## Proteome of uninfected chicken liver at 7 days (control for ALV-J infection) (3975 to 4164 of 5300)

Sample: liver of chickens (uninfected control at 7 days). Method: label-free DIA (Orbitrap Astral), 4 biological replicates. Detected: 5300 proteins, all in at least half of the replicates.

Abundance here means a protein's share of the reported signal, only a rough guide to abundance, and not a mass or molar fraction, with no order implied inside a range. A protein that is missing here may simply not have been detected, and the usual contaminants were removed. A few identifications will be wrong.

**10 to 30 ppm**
symbol	protein name
A0A8V0X667	Uncharacterized protein
A0A8V0XCR7	Caseinolytic peptidase B protein homolog
A0A8V0ZF38	GIT ArfGAP 2
A0A8V1A1L7	Uncharacterized protein
AARS2	Alanine--tRNA ligase
ACOT9	Acyl-CoA thioesterase 9
ADCK5	Uncharacterized protein
ADD3	Adducin 3 (gamma)
ADGRL2	Adhesion G protein-coupled receptor L2
AP4M1	AP-4 complex subunit mu-1
ARHGAP5	Rho GTPase activating protein 5
ARHGAP8	Rho GTPase activating protein 8
ATG2A	Autophagy related 2B
ATP11B	Phospholipid-transporting ATPase
BCL10	B-cell CLL/lymphoma 10
BCS1L	Mitochondrial chaperone BCS1
BLVRA	Biliverdin reductase A
BORCS5	BLOC-1-related complex subunit 5
BRIX1	Ribosome biogenesis protein BRX1 homolog
BTAF1	B-TFIID TATA-box binding protein associated factor 1
BTBD9	BTB/POZ domain-containing protein 9
BTD	Biotinidase
C17orf75	Chromosome 17 open reading frame 75
C1orf52	C1orf52 homolog
C4BPS	Complement component 4 binding protein, secretory
C6orf203	C6orf203 homolog
C8B	Complement component C8 beta chain
CBL	E3 ubiquitin-protein ligase CBL
CCDC51	Coiled-coil domain-containing protein 51
CCNT1	Cyclin T1
CCNY	Cyclin Y
CD82	Tetraspanin
CDK12	Cyclin-dependent kinase 12
CHTOP	Chromatin target of PRMT1
CKMT1	Creatine kinase U-type, mitochondrial
CLEC3B	C-type lectin domain family 3 member B
CLNS1A	Methylosome subunit pICln
CNOT10	CCR4-NOT transcription complex subunit 10
COL10A1	Collagen alpha-1(X) chain
COMMD3	COMM domain-containing protein 3
CPB2	Carboxypeptidase B2
CTDP1	RNA polymerase II subunit A C-terminal domain phosphatase
DDX41	DEAD-box helicase 41
DHX58	RNA helicase
DIO1	Type I iodothyronine deiodinase
DMAP1	DNA methyltransferase 1 associated protein 1
DSCR3	VPS26 endosomal protein sorting factor C
DUT	Deoxyuridine 5'-triphosphate nucleotidohydrolase
EIF1B	Eukaryotic translation initiation factor 1B
ELP4	Elongator complex protein 4
EML1	EMAP like 1
EML3	EMAP like 3
ENPP4	bis(5'-adenosyl)-triphosphatase
ENPP6	glycerophosphocholine cholinephosphodiesterase
EVI5	Ecotropic viral integration site 5
EXD3	Exonuclease 3'-5' domain containing 3
EXOC2	Exocyst complex component 2
EXOC3L4	Exocyst complex component 3 like 4
EXOC5	Exocyst complex component 5
EXOSC10	Exosome component 10
F5	Coagulation factor V
FAM114A2	Family with sequence similarity 114 member A2
FAM63A	Ubiquitin carboxyl-terminal hydrolase
FAM91A1	Family with sequence similarity 91 member A1
FERMT1	FERM domain containing kindlin 1
FRG1BP	Protein FRG1
FYCO1	FYVE and coiled-coil domain autophagy adaptor 1
GAK	Cyclin G associated kinase
GCGR	Glucagon receptor
GIMAP8	AIG1-type G domain-containing protein
GPR107	G protein-coupled receptor 107
GPR89	Golgi pH regulator
GRAMD1C	GRAM domain containing 1C
GRK2	G protein-coupled receptor kinase
HCCS	Holocytochrome c-type synthase
HDAC2	Histone deacetylase 2
HIKESHI	Protein Hikeshi
IFIT5	Interferon-induced protein with tetratricopeptide repeats 5
INTS11	Integrator complex subunit 11
INTS3	Integrator complex subunit 3
ITGA3	Integrin subunit alpha 3
JAK1	Tyrosine-protein kinase
LDLRAP1	Low density lipoprotein receptor adaptor protein 1
LIG3	DNA ligase
LIMK2	LIM domain kinase 2
LIMS2	LIM domain-containing protein
LLGL1	LLGL scribble cell polarity complex component 1
LOC107049913	Valine--tRNA ligase, mitochondrial
LOC107050147	Protein-serine/threonine kinase
LOC112531412	Retroviral nucleocapsid Gag protein p24 C-terminal domain-containing protein
LOC422151	Fibronectin type-III domain-containing protein
LOC423629	Sushi domain-containing protein
LOC427025	Nipped-B protein
LOC769841	Sulfotransferase
MANBA	Beta-mannosidase
MAP2K3	mitogen-activated protein kinase kinase
MASP1	Mannan binding lectin serine peptidase 1
MED17	Mediator of RNA polymerase II transcription subunit 17
MFAP1	Microfibrillar-associated protein 1
MOCS1	Molybdenum cofactor synthesis 1
MRC2	Mannose receptor C type 2
MRPS6	Small ribosomal subunit protein bS6m
MRTO4	Ribosome assembly factor mrt4
MTA1	Metastasis associated 1
NADK	NAD(+) kinase
NCOA5	Nuclear receptor coactivator 5
NDUFAF2	NADH:ubiquinone oxidoreductase complex assembly factor 2
NFI1	CTD small phosphatase-like protein
NLRX1	NLR family member X1
NMNAT1	Nicotinamide-nucleotide adenylyltransferase
NOC2L	NOC2 like nucleolar associated transcriptional repressor
NT5C1B	5'-nucleotidase, cytosolic IB
NUDT3	diphosphoinositol-polyphosphate diphosphatase
NUP35	Nucleoporin NUP53
OMP	Calpain 5
OSBPL9	Oxysterol-binding protein
PABPC4	Polyadenylate-binding protein
PBRM1	Protein polybromo-1
PDCD11	Programmed cell death 11
PDCD4	Programmed cell death protein 4
PDK1	Protein-serine/threonine kinase
PIP4K2C	Phosphatidylinositol 5-phosphate 4-kinase type-2 gamma
PLCXD1	Phosphatidylinositol specific phospholipase C X domain containing 1
PLEK	Pleckstrin
PLEKHF1	Pleckstrin homology and FYVE domain containing 1
PLXNA4	Plexin A4
POMP	Proteasome maturation protein
PPIC	Peptidyl-prolyl cis-trans isomerase
PPP2R5E	Serine/threonine protein phosphatase 2A regulatory subunit
PRKCA	Protein kinase C
PSMD10	Proteasome 26S subunit, non-ATPase 10
PTPMT1	Protein tyrosine phosphatase, mitochondrial 1
PTPRC	protein-tyrosine-phosphatase
RAB23	RAB23, member RAS onco family
RAB24	RAB24, member RAS onco family
RAB7L1	Ras-related protein Rab
RAD50	RAD50 double strand break repair protein
RBM33	RNA binding motif protein 33
RC3H1	RING-type E3 ubiquitin transferase
RCL1	RNA terminal phosphate cyclase like 1
REEP3	Receptor expression-enhancing protein
REPS1	RALBP1 associated Eps domain containing 1
RFKL	riboflavin kinase
RHOG	Ras homolog family member G
RNF14	RBR-type E3 ubiquitin transferase
RNF175	Ring finger protein 121
RPRD2	Regulation of nuclear pre-mRNA domain containing 2
RRAS	Related RAS viral (r-ras) onco homolog
RRP15	RRP15-like protein
RRP7A	Ribosomal RNA processing 7 homolog A
RUFY3	RUN and FYVE domain containing 3
SCAMP1	Secretory carrier-associated membrane protein
SCIN	Scinderin
SDE2	Replication stress response regulator SDE2
SERPINB10	Heterochromatin-associated protein MENT
SLC25A32	Solute carrier family 25 member 32
SLC27A1	long-chain-fatty-acid--CoA ligase
SLC30A5	Proton-coupled zinc antiporter SLC30A5
SLC35A3	UDP-N-acetylglucosamine transporter
SLC35B2	Adenosine 3'-phospho 5'-phosphosulfate transporter 1
SLC44A1	Choline transporter-like protein
SLC4A4	Anion exchange protein
SLC6A4	Sodium-dependent serotonin transporter
SMCHD1	Structural maintenance of chromosomes flexible hinge domain containing 1
SNX30	Sorting nexin-30
SOD3	Superoxide dismutase
SPG20	Spartin
SRA1	Steroid receptor RNA activator 1
SRR	L-serine ammonia-lyase
SSBP1	Single stranded DNA binding protein 1
STAM	Signal transducing adaptor molecule
SUCLA2	Succinate--CoA ligase
SYAP1	Synapse associated protein 1
SYNRG	Synergin gamma
TDH	NAD-dependent epimerase/dehydratase domain-containing protein
TFIP11	Tuftelin-interacting protein 11
TMEM177	Transmembrane protein 177
TMEM230	Transmembrane protein 230
TMX2	Thioredoxin related transmembrane protein 2
TPRG1L	Tumor protein p63 regulated 1 like
TRIP11	Thyroid hormone receptor interactor 11
TRMT11	tRNA (guanine(10)-N(2))-methyltransferase TRMT11
TRMT6	tRNA (adenine(58)-N(1))-methyltransferase non-catalytic subunit TRM6
UBE2F	NEDD8-conjugating enzyme UBE2F
UBE2Q1	Ubiquitin conjugating enzyme E2 Q1
UPF2	UPF2 regulator of nonsense mediated mRNA decay
UVRAG	UV radiation resistance associated
WDR3	WD repeat domain 3
ZDHHC6	Palmitoyltransferase
ZNRF2	RING-type E3 ubiquitin transferase